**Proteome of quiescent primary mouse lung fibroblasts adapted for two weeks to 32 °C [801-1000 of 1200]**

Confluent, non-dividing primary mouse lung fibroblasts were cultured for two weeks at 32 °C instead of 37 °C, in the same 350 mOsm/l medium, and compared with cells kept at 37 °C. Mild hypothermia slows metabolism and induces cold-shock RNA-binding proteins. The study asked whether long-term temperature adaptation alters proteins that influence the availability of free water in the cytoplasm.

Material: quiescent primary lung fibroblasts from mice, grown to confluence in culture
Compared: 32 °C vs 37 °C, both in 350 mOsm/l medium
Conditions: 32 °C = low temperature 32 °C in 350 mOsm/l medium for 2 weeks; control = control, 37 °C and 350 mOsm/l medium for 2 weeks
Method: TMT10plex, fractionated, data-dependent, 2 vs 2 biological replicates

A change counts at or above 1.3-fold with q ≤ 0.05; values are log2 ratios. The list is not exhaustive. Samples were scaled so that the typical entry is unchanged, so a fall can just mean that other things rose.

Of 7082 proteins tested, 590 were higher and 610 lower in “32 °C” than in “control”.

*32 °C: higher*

| Gene name | Protein name | Log2 ratio | Same direction in |
| --- | --- | --- | --- |
| Dhtkd1 | 2-oxoadipate dehydrogenase complex component E1 | +0.5 | 2/2 |
| Nbeal1 | Neurobeachin like 1 | +0.5 | 2/2 |
| Atp6v0a1 | V-type proton ATPase 116 kDa subunit a 1 | +0.5 | 2/2 |
| Sorcs2 | VPS10 domain-containing receptor SorCS2 | +0.5 | 2/2 |
| Nf2 | Merlin | +0.5 | 2/2 |
| Pomp | Proteasome maturation protein | +0.5 | 2/2 |
| Atxn10 | Ataxin-10 | +0.5 | 2/2 |
| Git1 | ARF GTPase-activating protein GIT1 | +0.5 | 2/2 |
| Eef1akmt2 | EEF1A lysine methyltransferase 2 | +0.5 | 2/2 |
| Ormdl2 | ORM1-like protein 2 | +0.5 | 2/2 |
| Smap2 | Stromal membrane-associated protein 2 | +0.5 | 2/2 |
| Fmo2 | Dimethylaniline monooxygenase [N-oxide-forming] 2 | +0.5 | 2/2 |
| Ndufa13 | NADH dehydrogenase [ubiquinone] 1 alpha subcomplex subunit 13 | +0.5 | 2/2 |
| Wdr91 | WD repeat-containing protein 91 | +0.5 | 2/2 |
| Ndufv1 | NADH dehydrogenase [ubiquinone] flavoprotein 1, mitochondrial | +0.5 | 2/2 |
| Nudt14 | Uridine diphosphate glucose pyrophosphatase NUDT14 | +0.5 | 2/2 |
| Arhgef40 | Rho guanine nucleotide exchange factor 40 | +0.5 | 2/2 |
| Myo1c | Unconventional myosin-Ic | +0.5 | 2/2 |
| Stx12 | Syntaxin-12 | +0.5 | 2/2 |
| Ehhadh | Peroxisomal bifunctional enzyme | +0.5 | 2/2 |
| Rbm4/Rbm4b | RNA-binding protein 4 | +0.5 | 2/2 |
| Ntmt1 | N-terminal Xaa-Pro-Lys N-methyltransferase 1 | +0.5 | 2/2 |
| Rin3 | Ras and Rab interactor 3 | +0.5 | 2/2 |
| Cox6b1 | Cytochrome c oxidase subunit 6B1 | +0.5 | 2/2 |
| Ablim2 | Actin-binding LIM protein 2 | +0.5 | 2/2 |
| Abitram | Protein Abitram | +0.5 | 2/2 |
| Nrbp2 | Nuclear receptor-binding protein 2 | +0.5 | 2/2 |
| Mtarc2 | Mitochondrial amidoxime reducing component 2 | +0.5 | 2/2 |
| Slc25a10 | Mitochondrial dicarboxylate carrier | +0.5 | 2/2 |
| Fmnl3 | Formin-like protein 3 | +0.5 | 2/2 |
| Dhodh | Dihydroorotate dehydrogenase (quinone), mitochondrial | +0.5 | 2/2 |
| Mb21d2 | Nucleotidyltransferase MB21D2 | +0.5 | 2/2 |
| Ripk2 | Receptor-interacting serine/threonine-protein kinase 2 | +0.5 | 2/2 |
| Ccdc102a | Coiled-coil domain-containing protein 102A | +0.4 | 2/2 |
| Mroh1 | Maestro heat-like repeat-containing protein family member 1 | +0.4 | 2/2 |
| Olr1 | Oxidized low-density lipoprotein receptor 1 | +0.4 | 2/2 |
| Cnp | 2',3'-cyclic-nucleotide 3'-phosphodiesterase | +0.4 | 2/2 |
| Mtmr2 | Phosphatidylinositol-3,5-bisphosphate 3-phosphatase MTMR2 | +0.4 | 2/2 |
| Plekho2 | Pleckstrin homology domain-containing family O member 2 | +0.4 | 2/2 |
| Arb2a | Cotranscriptional regulator ARB2A | +0.4 | 2/2 |
| Scamp2 | Secretory carrier-associated membrane protein 2 | +0.4 | 2/2 |
| Dnajb12 | DnaJ homolog subfamily B member 12 | +0.4 | 2/2 |
| Nudt4 | Diphosphoinositol polyphosphate phosphohydrolase 2 | +0.4 | 2/2 |
| Cblb | E3 ubiquitin-protein ligase CBL-B | +0.4 | 2/2 |
| Vsig10 | V-set and immunoglobulin domain-containing protein 10 | +0.4 | 2/2 |
| Podxl2 | Podocalyxin-like protein 2 | +0.4 | 2/2 |
| Mettl9 | Protein-L-histidine N-pros-methyltransferase | +0.4 | 2/2 |
| Skt | Sickle tail protein | +0.4 | 2/2 |
| Rnase4 | Ribonuclease 4 | +0.4 | 2/2 |
| Septin5 | Septin-5 | +0.4 | 2/2 |
| Nnmt | Nicotinamide N-methyltransferase | +0.4 | 2/2 |
| Hip1r | Huntingtin-interacting protein 1-related protein | +0.4 | 2/2 |
| Cyb5r3 | NADH-cytochrome b5 reductase 3 | +0.4 | 2/2 |
| Sh3gl1 | Endophilin-A2 | +0.4 | 2/2 |
| Aldh18a1 | Delta-1-pyrroline-5-carboxylate synthase | +0.4 | 2/2 |
| Hnrnpdl | Heterogeneous nuclear ribonucleoprotein D-like | +0.4 | 2/2 |
| Pdgfra | Platelet-derived growth factor receptor alpha | +0.4 | 2/2 |
| Snx17 | Sorting nexin-17 | +0.4 | 2/2 |
| Gstt3 | glutathione transferase | +0.4 | 2/2 |
| Manba | Beta-mannosidase | +0.4 | 2/2 |
| Vsir | V-type immunoglobulin domain-containing suppressor of T-cell activation | +0.4 | 2/2 |
| Trps1 | Zinc finger transcription factor Trps1 | +0.4 | 2/2 |
| Q8BN57 | Protein C3orf33 homolog | +0.4 | 2/2 |
| Camk4 | Calcium/calmodulin-dependent protein kinase type IV | +0.4 | 2/2 |
| Garre1 | Granule associated Rac and RHOG effector 1 | +0.4 | 2/2 |
| Tbcd | Tubulin-specific chaperone D | +0.4 | 2/2 |
| Ykt6 | Synaptobrevin homolog YKT6 | +0.4 | 2/2 |
| Fbxo42 | F-box only protein 42 | +0.4 | 2/2 |
| Tpst2 | Protein-tyrosine sulfotransferase 2 | +0.4 | 2/2 |
| Dcn | Decorin | +0.4 | 2/2 |
| Wdr47 | WD repeat-containing protein 47 | +0.4 | 2/2 |
| Uap1l1 | UDP-N-acetylhexosamine pyrophosphorylase-like protein 1 | +0.4 | 2/2 |
| Trim16 | Tripartite motif-containing protein 16 | +0.4 | 2/2 |
| Rps6kb2 | Ribosomal protein S6 kinase beta-2 | +0.4 | 2/2 |
| Pi4ka | Phosphatidylinositol 4-kinase alpha | +0.4 | 2/2 |
| Fbxo45 | F-box/SPRY domain-containing protein 1 | +0.4 | 2/2 |
| Tbc1d23 | TBC1 domain family member 23 | +0.4 | 2/2 |
| Ttn | Titin | +0.4 | 2/2 |
| Zzef1 | Zinc finger ZZ-type and EF-hand domain-containing protein 1 | +0.4 | 2/2 |
| Emc9 | ER membrane protein complex subunit 9 | +0.4 | 2/2 |
| Cryab | Alpha-crystallin B chain | +0.4 | 2/2 |
| Yme1l1 | ATP-dependent zinc metalloprotease YME1L1 | +0.4 | 2/2 |
| Bcr | Breakpoint cluster region protein | +0.4 | 2/2 |
| Nek9 | Serine/threonine-protein kinase Nek9 | +0.4 | 2/2 |
| Slc25a20 | Mitochondrial carnitine/acylcarnitine carrier protein | +0.4 | 2/2 |
| Arhgef7 | Rho guanine nucleotide exchange factor 7 | +0.4 | 2/2 |
| Plekhh2 | Pleckstrin homology domain-containing family H member 2 | +0.4 | 2/2 |
| Prkacb | cAMP-dependent protein kinase catalytic subunit beta | +0.4 | 2/2 |
| Jak2 | Tyrosine-protein kinase JAK2 | +0.4 | 2/2 |
| Gulp1 | PTB domain-containing engulfment adapter protein 1 | +0.4 | 2/2 |
| Itpr2 | Inositol 1,4,5-trisphosphate-gated calcium channel ITPR2 | +0.4 | 2/2 |
| Alg5 | Dolichyl-phosphate beta-glucosyltransferase | +0.4 | 2/2 |
| Rab23 | Ras-related protein Rab-23 | +0.4 | 2/2 |
| Emb | Embigin | +0.4 | 2/2 |
| Sdf4 | 45 kDa calcium-binding protein | +0.4 | 2/2 |
| Sync | Syncoilin | +0.4 | 2/2 |
| Cnn2 | Calponin-2 | +0.4 | 2/2 |
| Dtx3l | E3 ubiquitin-protein ligase DTX3L | +0.4 | 2/2 |
| Dis3l2 | DIS3-like exonuclease 2 | +0.4 | 2/2 |
| Stard5 | StAR-related lipid transfer protein 5 | +0.4 | 2/2 |

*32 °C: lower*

| Gene | Name | Log2 ratio | Same direction in |
| --- | --- | --- | --- |
| Rsl1d1 | Ribosomal L1 domain-containing protein 1 | -0.5 | 2/2 |
| Dlat | Dihydrolipoyllysine-residue acetyltransferase component of pyruvate dehydrogenase complex, mitochondrial | -0.5 | 2/2 |
| Sap18 | Histone deacetylase complex subunit SAP18 | -0.5 | 2/2 |
| Ahcyl2 | Putative adenosylhomocysteinase 3 | -0.5 | 2/2 |
| Dcun1d2 | DCN1-like protein 2 | -0.5 | 2/2 |
| Lman1 | Protein ERGIC-53 | -0.5 | 2/2 |
| Tgif1 | Homeobox protein TGIF1 | -0.5 | 2/2 |
| Tbrg1 | Transforming growth factor beta regulator 1 | -0.5 | 2/2 |
| Slc38a2 | Sodium-coupled neutral amino acid symporter 2 | -0.5 | 2/2 |
| Fbxo38 | F-box only protein 38 | -0.5 | 2/2 |
| Cisd3 | CDGSH iron-sulfur domain-containing protein 3, mitochondrial | -0.5 | 2/2 |
| Ptprs | Receptor-type tyrosine-protein phosphatase S | -0.5 | 2/2 |
| Cdr2 | Cerebellar degeneration-related protein 2 | -0.5 | 2/2 |
| Prkdc | DNA-dependent protein kinase catalytic subunit | -0.5 | 2/2 |
| Rai1 | Retinoic acid-induced protein 1 | -0.5 | 2/2 |
| Basp1 | Brain acid soluble protein 1 | -0.5 | 2/2 |
| Naa10/Naa11 | N-alpha-acetyltransferase 10 | -0.5 | 2/2 |
| Rnf126 | E3 ubiquitin-protein ligase RNF126 | -0.5 | 2/2 |
| Ttc33 | Tetratricopeptide repeat protein 33 | -0.5 | 2/2 |
| Stam | Signal transducing adapter molecule 1 | -0.5 | 2/2 |
| Loxl2 | Lysyl oxidase homolog 2 | -0.5 | 2/2 |
| Msi1 | RNA-binding protein Musashi homolog 1 | -0.5 | 2/2 |
| H1-5 | Histone H1.5 | -0.5 | 2/2 |
| Ppib | Peptidyl-prolyl cis-trans isomerase B | -0.5 | 2/2 |
| Magt1 | Dolichyl-diphosphooligosaccharide--protein glycosyltransferase subunit MAGT1 | -0.5 | 2/2 |
| Unkl | Putative E3 ubiquitin-protein ligase UNKL | -0.5 | 2/2 |
| Atp1b3 | Sodium/potassium-transporting ATPase subunit beta-3 | -0.5 | 2/2 |
| Nsfl1c | NSFL1 cofactor p47 | -0.5 | 2/2 |
| Prdx3 | Thioredoxin-dependent peroxide reductase, mitochondrial | -0.5 | 2/2 |
| Lmf1 | Lipase maturation factor 1 | -0.5 | 2/2 |
| Ppt2 | Lysosomal thioesterase PPT2 | -0.5 | 2/2 |
| Tgm2 | Protein-glutamine gamma-glutamyltransferase 2 | -0.5 | 2/2 |
| Gsto1 | Glutathione S-transferase omega-1 | -0.5 | 2/2 |
| Akap8l | A-kinase anchor protein 8-like | -0.5 | 2/2 |
| Uggt1 | UDP-glucose:glycoprotein glucosyltransferase 1 | -0.5 | 2/2 |
| Glb1 | Beta-galactosidase | -0.5 | 2/2 |
| Eif1a | Eukaryotic translation initiation factor 1A | -0.5 | 2/2 |
| Anxa5 | Annexin A5 | -0.4 | 2/2 |
| Ksr1 | Kinase suppressor of Ras 1 | -0.4 | 2/2 |
| Eef1d | Elongation factor 1-delta | -0.4 | 2/2 |
| Mcee | Methylmalonyl-CoA epimerase, mitochondrial | -0.4 | 2/2 |
| Auh | Methylglutaconyl-CoA hydratase, mitochondrial | -0.4 | 2/2 |
| Dek | Protein DEK | -0.4 | 2/2 |
| Sipa1l1 | Signal-induced proliferation-associated 1-like protein 1 | -0.4 | 2/2 |
| Adss1 | Adenylosuccinate synthetase isozyme 1 | -0.4 | 2/2 |
| Rdh13 | Retinol dehydrogenase 13 | -0.4 | 2/2 |
| Pcyt2 | Ethanolamine-phosphate cytidylyltransferase | -0.4 | 2/2 |
| Rpe | Ribulose-phosphate 3-epimerase | -0.4 | 2/2 |
| Pex39 | Peroxisomal biogenesis factor 39 | -0.4 | 2/2 |
| Gpi | Glucose-6-phosphate isomerase | -0.4 | 2/2 |
| Tra2a | Transformer-2 protein homolog alpha | -0.4 | 2/2 |
| Ago3 | Protein argonaute-3 | -0.4 | 2/2 |
| Nid1 | Nidogen-1 | -0.4 | 2/2 |
| Srp9 | Signal recognition particle 9 kDa protein | -0.4 | 2/2 |
| Cdk17 | Cyclin-dependent kinase 17 | -0.4 | 2/2 |
| Nol10 | Nucleolar protein 10 | -0.4 | 2/2 |
| Prpsap2 | Phosphoribosyl pyrophosphate synthase-associated protein 2 | -0.4 | 2/2 |
| Dip2c | Dip2c protein | -0.4 | 2/2 |
| Npc2 | NPC intracellular cholesterol transporter 2 | -0.4 | 2/2 |
| Erp44 | Endoplasmic reticulum resident protein 44 | -0.4 | 2/2 |
| Zfand3 | AN1-type zinc finger protein 3 | -0.4 | 2/2 |
| Pcdhb20 | Protocadherin beta 20 | -0.4 | 2/2 |
| Gprasp2 | G-protein coupled receptor-associated sorting protein 2 | -0.4 | 2/2 |
| Metap2 | Methionine aminopeptidase 2 | -0.4 | 2/2 |
| Serpinb9 | Leukocyte elastase inhibitor | -0.4 | 2/2 |
| Ccn1 | CCN family member 1 | -0.4 | 2/2 |
| Tpi1 | Triosephosphate isomerase | -0.4 | 2/2 |
| As3mt | Arsenite methyltransferase | -0.4 | 2/2 |
| St3gal1 | CMP-N-acetylneuraminate-beta-galactosamide-alpha-2,3-sialyltransferase 1 | -0.4 | 2/2 |
| Sf3a2 | Splicing factor 3A subunit 2 | -0.4 | 2/2 |
| Eif2d | Eukaryotic translation initiation factor 2D | -0.4 | 2/2 |
| Pgk1 | Phosphoglycerate kinase 1 | -0.4 | 2/2 |
| Tle1 | Transducin-like enhancer protein 1 | -0.4 | 2/2 |
| C1qbp | Complement component 1 Q subcomponent-binding protein, mitochondrial | -0.4 | 2/2 |
| Wipf2 | WAS/WASL-interacting protein family member 2 | -0.4 | 2/2 |
| Minpp1 | Multiple inositol polyphosphate phosphatase 1 | -0.4 | 2/2 |
| Klhl2 | Kelch-like protein 2 | -0.4 | 2/2 |
| Snrnp27 | U4/U6.U5 small nuclear ribonucleoprotein 27 kDa protein | -0.4 | 2/2 |
| Ric8b | Chaperone Ric-8B | -0.4 | 2/2 |
| Itpkb | Kinase | -0.4 | 2/2 |
| Eif4a2 | Eukaryotic initiation factor 4A-II | -0.4 | 2/2 |
| Dctpp1 | dCTP pyrophosphatase 1 | -0.4 | 2/2 |
| Wipf1 | WAS/WASL-interacting protein family member 1 | -0.4 | 2/2 |
| Mif | Macrophage migration inhibitory factor | -0.4 | 2/2 |
| Mtcl2 | Microtubule cross-linking factor 2 | -0.4 | 2/2 |
| Sap30bp | SAP30-binding protein | -0.4 | 2/2 |
| Vegfa | Vascular endothelial growth factor A, long form | -0.4 | 2/2 |
| Srp14 | Signal recognition particle 14 kDa protein | -0.4 | 2/2 |
| Carnmt1 | Carnosine N-methyltransferase | -0.4 | 2/2 |
| Tnfrsf22 | Tumor necrosis factor receptor superfamily member 22 | -0.4 | 2/2 |
| Mrrf | Ribosome-recycling factor, mitochondrial | -0.4 | 2/2 |
| Igfbp3 | Insulin-like growth factor-binding protein 3 | -0.4 | 2/2 |
| Mmp10 | Stromelysin-2 | -0.4 | 2/2 |
| Emilin2 | EMILIN-2 | -0.4 | 2/2 |
| Oat | Ornithine aminotransferase, mitochondrial | -0.4 | 2/2 |
| Aldoa | Fructose-bisphosphate aldolase | -0.4 | 2/2 |
| Ak4 | Adenylate kinase 4, mitochondrial | -0.4 | 2/2 |
| Slc25a22 | Mitochondrial glutamate carrier 1 | -0.4 | 2/2 |
| Pgp | Glycerol-3-phosphate phosphatase | -0.4 | 2/2 |
| Ephx1 | Epoxide hydrolase 1 | -0.4 | 2/2 |